**Homo sapiens Histone-lysine N-methyltransferase EZH1 (EZH1)**

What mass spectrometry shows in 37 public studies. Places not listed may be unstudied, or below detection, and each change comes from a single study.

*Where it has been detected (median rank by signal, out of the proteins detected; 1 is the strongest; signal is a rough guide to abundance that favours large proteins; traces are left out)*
* fibroblasts [#2500 of 4700 (2 studies, 2500 to 2600)]
* lymphoma cell lines [#4000 of 9100 (1 study)]
* naive T cells [#3600 of 5400 (1 study)]
* CD34+ hematopoietic stem/progenitor cells [#4100 of 7000 (1 study)]
* A2780 cells [#4300 of 7300 (1 study)]
* memory T cells [#3900 of 5500 (1 study)]
* SW1990 cells [#4600 of 7000 (1 study)]
* CD4+ T cells [#4900 of 7700 (1 study)]
* SH-SY5Y cells [#5500 of 9500 (2 studies, 5000 to 6000)]
* JJN-3 cells [#5600 of 8400 (1 study)]
* HEK293 cells [#5600 of 8200 (3 studies, 4100 to 6100)]

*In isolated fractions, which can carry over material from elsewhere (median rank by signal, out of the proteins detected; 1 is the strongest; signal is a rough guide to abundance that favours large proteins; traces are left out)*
* REH cells, cell surface [#510 of 2300 (1 study)]

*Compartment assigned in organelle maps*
* nucleus [NCI-H1568 cells, NCI-H2009 cells, HEK293 cells, iNeurons]
* high-density nucleosol, including ribosome [HCC827 cells, MCF7 cells, NCI-H322 cells, U251 cells]

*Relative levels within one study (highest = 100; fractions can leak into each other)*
* ALL-PO cells 100, COG-LL-355h cells 94, TALL-104 cells 92, COG-LL-394h cells 81, down to KARPAS-45 cells 45

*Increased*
* EBV infection (4 days) vs uninfected [primary B cells isolated from human peripheral blood and cultured]: 1.6-fold (n=3)
* STARD7 shRNA knockdown vs control shRNA [human MCF7 breast cancer cells]: quantified only in STARD7 knockdown (n=3)
* 5 uM brequinar (7 days) vs DMSO [human PaTu-8902 pancreatic cancer cells]: 1.4-fold (n=3)

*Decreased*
* doxycycline-induced EWSR1-FLI1 knockdown vs untreated [human EW-7 Ewing sarcoma cells with doxycycline-inducible EWSR1-FLI1 shRNA]: 1.6-fold (n=3)
* TGFB1 (10 ng/mL, 48 h) vs untreated [human HCCLM3 hepatocellular carcinoma cells]: 1.5-fold (n=3)
* hypoxia (1% O2, 1 week) vs normoxia (21% O2) [human HEK293 wild-type cells]: quantified only in Normoxia (n=3)
* doxycycline-induced SPG7 E409Q vs uninduced (DMSO) [human HEK cells with inducible His-tagged SPG7]: 1.8-fold (n=5)
* erdafitinib-resistant vs parental [human JMSU1 bladder cancer cells]: 2.5-fold (n=3)
* A-83-01 vs no inhibitor, both with TGFb [human LX2 hepatic stellate cells]: 1.7-fold (n=3)
* doxycycline-induced EWSR1-FLI1 knockdown vs untreated [human MHH-ES-1 Ewing sarcoma cells with doxycycline-inducible EWSR1-FLI1 shRNA]: 2.2-fold (n=3)
* IFN-γ (48 h) vs no IFN-γ, both with negative control siRNA [human NCI-H1944 lung adenocarcinoma cells]: 1.3-fold (n=3)

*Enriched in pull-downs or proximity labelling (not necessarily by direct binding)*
* EZH2 pull-down vs IgG control [anti-EZH2 pull-downs from human DIPG007 diffuse midline glioma cells vs anti-IgG control pull-downs from human DIPG007 diffuse midline glioma cells]: quantified only in EZH2 IP (n=3)
* guanidine-extracted ECM-enriched fraction vs tissue lysis buffer soluble fraction [engineered vascular tissues (fibrin-based 3D hydrogels) from primary human aortic smooth muscle cells, deglycosylated]: 5.2-fold (n=7)
* EED pull-down vs IgG control, cycling cells [anti-EED pull-downs from human fibroblasts vs anti-IgG pull-downs from human fibroblasts]: 26-fold (n=3)
* EZH1 pull-down vs IgG control, cycling cells [anti-EZH1 pull-downs from human fibroblasts vs anti-IgG pull-downs from human fibroblasts]: 64-fold (n=3)
* EZH1 pull-down vs IgG control, quiescent cells [anti-EZH1 pull-downs from human fibroblasts vs anti-IgG pull-downs from human fibroblasts]: quantified only in Quiescent EZH1 (n=3)
* EPOP wild-type pull-down vs GFP alone [anti-FLAG pull-downs from human HEK293 cells stably expressing FLAG-HA-EPOP vs anti-FLAG pull-downs from human HEK293 cells stably expressing FLAG-HA-GFP]: 19-fold (n=4)
* EPOP L40A pull-down vs GFP alone [anti-FLAG pull-downs from human HEK293 cells stably expressing FLAG-HA-EPOP vs anti-FLAG pull-downs from human HEK293 cells stably expressing FLAG-HA-GFP]: 13-fold (n=4)
* anti-EZH2 pull-down vs IgG control [immunoprecipitates from human LM MEL45 melanoma cells]: quantified only in EZH2 IP (n=3)
* Flag-EZH2 pull-down vs untagged control, wild-type cells [anti-FLAG pull-downs from nuclear extracts of human U2OS cells]: quantified only in EZH2-Flag WT (n=3)
* H3K9me3-targeted ProtA-Turbo vs IgG-targeted control [streptavidin pull-downs after antibody-targeted ProtA-Turbo biotinylation in human U937 cells]: quantified only in H3K9me3 targeted (n=3)

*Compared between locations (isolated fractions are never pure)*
* nucleus vs cytosol, resting cells [Homo sapiens CD4+ T cells]: 4.7-fold higher (n=3)